Title: rplO Large ribosomal subunit protein uL15, Escherichia coli [P02413]

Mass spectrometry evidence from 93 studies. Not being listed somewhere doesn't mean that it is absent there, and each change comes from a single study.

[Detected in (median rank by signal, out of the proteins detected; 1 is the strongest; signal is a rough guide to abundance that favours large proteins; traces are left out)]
cultured cells (Escherichia coli with Escherichia virus T7) | #36 of 2700 (1 study)
cultured cells (Escherichia coli with Eggerthella lenta) | #38 of 1300 (1 study)
cultured cells (Escherichia coli with Escherichia phage hildybeyeler) | #62 of 2400 (1 study)
cultured cells | #69 of 1600 (73 studies, middle half 39 to 110)
cultured cells (Escherichia coli with Piromyces finnis) | #77 of 1600 (1 study)
biofilm | #130 of 2100 (2 studies, 92 to 160)
adhered cells | #120 of 1000 (1 study)
SNU-C5 cells (Homo sapiens with Escherichia coli) | #3500 of 9100 (1 study)

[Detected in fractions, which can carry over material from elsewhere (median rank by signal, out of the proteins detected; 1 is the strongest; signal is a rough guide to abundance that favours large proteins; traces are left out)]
cultured cells, 50S ribosomal particles | #13 of 860 (1 study)
cultured cells, soluble fraction | #23 of 2100 (1 study)
cultured cells, ribosomes | #12 of 460 (2 studies, 6 to 17)
cultured cells, 40S particles | #20 of 1000 (1 study)
cultured cells, 50S ribosomal subunits | #21 of 560 (1 study)
colony biofilm, outer membrane and extracellular matrix | #29 of 610 (1 study)
cultured cells, OOPS interphase | #43 of 1100 (1 study)
cultured cells, soluble high molecular weight fraction | #60 of 1800 (1 study)
cultured cells, protein aggregates | #83 of 2400 (1 study)
cultured cells, membrane vesicles, gradient fraction 10 | #75 of 1100 (1 study)
cultured cells, membranes | #94 of 1600 (2 studies, 64 to 120)
cultured cells, membrane vesicles, gradient fraction 11 | #110 of 1900 (1 study)
cultured cells, extracellular vesicles | #71 of 750 (1 study)
cultured cells, Tris-soluble fraction | #76 of 830 (1 study)
cultured cells, membrane vesicles, gradient fraction 8 | #120 of 2000 (1 study)
cultured cells, membrane vesicles | #110 of 1500 (1 study)
cultured cells, insoluble fraction | #100 of 1500 (4 studies, 17 to 120)
cultured cells, membrane vesicles, gradient fraction 7 | #120 of 2000 (1 study)
cultured cells, membrane vesicles, gradient fraction 6 | #130 of 2000 (1 study)
cultured cells, membrane vesicles, gradient fraction 5 | #150 of 2000 (1 study)
cultured cells, inclusion bodies | #120 of 1100 (1 study)
cultured cells, membrane vesicles, gradient fraction 4 | #180 of 2000 (1 study)
cultured cells, Tris/SDS-soluble fraction | #120 of 650 (1 study)
cultured cells, membrane vesicles, gradient fraction 3 | #250 of 1600 (1 study)
cultured cells, Tris/Triton X-100-soluble fraction | #230 of 820 (1 study)

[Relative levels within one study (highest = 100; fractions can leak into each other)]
fractions of cultured cells: membrane vesicles, gradient fraction 10 100, membrane vesicles, gradient fraction 8 94, membrane vesicles 93, membrane vesicles, gradient fraction 11 93, down to membrane vesicles, gradient fraction 3 52
fractions of cultured cells: Tris-soluble fraction 100, Tris/SDS-soluble fraction 60, Tris/Triton X-100-soluble fraction 34

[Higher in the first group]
Escherichia coli K-12 cells adhered for 3 h to hyaluronic acid hydrogels; soft HA gel (44 Pa) vs stiffer HA gel (2 kPa): 2.1-fold (n=3)
Escherichia coli K-12 cells growing in LB; 45 min outgrowth vs stationary phase (0 min): 3.5-fold (n=2)
Escherichia coli K-12 cells growing in LB; 90 min outgrowth vs stationary phase (0 min): 13-fold (n=2)
Escherichia coli ATCC 25922 cells grown in LB to early stationary phase; corramycin (0.125x MIC) vs DMSO: 1.6-fold (n=4)
Escherichia coli cells grown in M9 minimal medium; glucose plus casamino acids vs glucose only, strain LY177: 1.9-fold (n=3)
cultured Escherichia coli K-12 MG1655 cells grown in LB broth; lyophilized vs flash-frozen cell pellets before bead-beating: 4.5-fold (n=5)
human SNU-C5 colorectal cancer cells; EPEC-0 infection (2 h) vs uninfected: 9.7-fold (n=2)
human SNU-C5 colorectal cancer cells; EPEC-1 infection (2 h) vs uninfected: 52-fold (n=2)
human SNU-C5 colorectal cancer cells; EPEC-2 infection (2 h) vs uninfected: 43-fold (n=2)
human SNU-C5 colorectal cancer cells; EPEC-1 TirAA infection (2 h) vs uninfected: 62-fold (n=2)

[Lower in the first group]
Escherichia coli W3110 Δrha cells carrying a rhamnose-inducible expression vector, grown in LB; periplasmic hGH production (DsbA signal peptide) vs empty vector: 1.9-fold (n=3)
20S particles from sucrose gradients of Escherichia coli K-12 cells vs 30S ribosomal particles from sucrose gradients of Escherichia coli K-12 cells; 20S particles vs 30S particles, both in rneΔMTS strain: 5.4-fold (n=3)
40S particles from sucrose gradients of Escherichia coli K-12 cells vs 50S ribosomal particles from sucrose gradients of Escherichia coli K-12 cells; 40S particles vs 50S particles, both in rneΔMTS strain: 2.6-fold (n=4)
Escherichia coli K-12 MG1655 cultures; 5x rnpA49 amplification vs rnpA49 parent, both at 40 C: 1.4-fold (n=2)
engineered formatotrophic Escherichia coli K4 strains carrying the mevalonate pathway plasmid; K4M* strain vs K4e parental strain, during mevalonate production: 1.5-fold (n=4)
engineered formatotrophic Escherichia coli K4 strains carrying the mevalonate pathway plasmid; evolved K4Me2 vs K4e parental strain, during mevalonate production: 1.6-fold (n=4)
engineered formatotrophic Escherichia coli K4 strains; K4M* strain vs K4e parental strain: 2-fold (n=3)
engineered formatotrophic Escherichia coli K4 strains; evolved K4Me2 vs K4e parental strain: 1.9-fold (n=3)
Escherichia coli cells grown in M9 minimal medium; strain LY177 vs strain BW25113, both in glucose: 2.5-fold (n=3)
Escherichia coli BLR(DE3) cells grown in Luria Bertani broth; stationary phase (22 h) vs exponential phase (3 h): 6.8-fold (n=5)

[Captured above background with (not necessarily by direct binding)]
probe-labelled proteins enriched from live Escherichia coli K12 ΔpdxJ cells; PL10 probe enrichment vs DMSO: 7.6-fold (n=3)
soluble lysate of Escherichia coli on Ni-NTA columns; Resc4 pull-down vs column without bait: 8.6-fold (n=2)
pull-downs from Escherichia coli MG1655 lysate with immobilized DXPS-ABP 1 adducts; DXPS-ABP 1 adduct pull-down vs biotin control: 2.1-fold (n=3, technical repeats)

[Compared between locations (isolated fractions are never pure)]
Escherichia coli K-12 MG1655 cells grown in LB to early stationary phase; Tris/Triton X-100-soluble fraction vs Tris-soluble fraction: 1.7-fold lower (n=3)
Escherichia coli cultured cells; outer membrane vesicles vs parent whole bacteria: 5.6-fold higher (n=3)